Mus musculus Cystatin domain containing 5 (Cstdc5) [Q497J0]

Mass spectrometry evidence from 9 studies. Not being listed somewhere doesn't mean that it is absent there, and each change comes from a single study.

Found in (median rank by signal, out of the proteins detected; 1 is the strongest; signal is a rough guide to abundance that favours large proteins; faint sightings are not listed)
Hoxb8-derived neutrophils	rank 3 of 3900 (1 study)
back skin	rank 120 of 3600 (1 study)
blood progenitor cells	rank 260 of 8300 (1 study)
forepaw	rank 190 of 3500 (1 study)
Ba/F3 cells	rank 400 of 4900 (1 study)
AML cells	rank 1700 of 5600 (1 study)
blood basophils	rank 1900 of 3700 (1 study)
bone marrow	rank 3700 of 7600 (2 studies, 2000 to 5400)
subcutaneous white adipose tissue	rank 3900 of 6100 (1 study)

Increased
adenine-induced chronic kidney disease vs control diet, both vehicle-treated, in tibial bone marrow of adult male C57BL/6JCrl mice: 2.8-fold (n=5)
RDEB vs wild type, 3-4 weeks old, in forepaws of mice: 3.9-fold (n=3)
RDEB vs wild type, 10 weeks old, in forepaws of mice: 9.3-fold (n=3)
day 4 neutrophils vs day 0 progenitors, control cells, in neutrophils differentiated from mouse Hoxb8 cells for 4 days vs mouse Hoxb8 cell-derived progenitors, before differentiation: 4900-fold (n=3)

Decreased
GATA-2 -77 enhancer mutant vs wild type, in FACS-sorted blood progenitor cells from mice: 17-fold (n=3)
4 weeks vs 1 week of age, in liver of C57BL/6J mice: quantified only in 1 week (n=10)
4 weeks vs 1 week of age, in spleen of C57BL/6J mice: quantified only in 1 week (n=10)